== Calcium binding protein 39 like (CAB39L) in Equus caballus ==

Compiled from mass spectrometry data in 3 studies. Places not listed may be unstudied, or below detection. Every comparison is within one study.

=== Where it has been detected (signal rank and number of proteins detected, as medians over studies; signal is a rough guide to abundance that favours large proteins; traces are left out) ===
- articular cartilage | rank 830 of 3000 (1 study)
- common digital extensor tendon | rank 2500 of 3800 (1 study)
- deep digital flexor tendon | rank 2600 of 3900 (1 study)
- superficial digital flexor tendon | rank 2900 of 4600 (1 study)
- right atrium | rank 3000 of 4800 (1 study)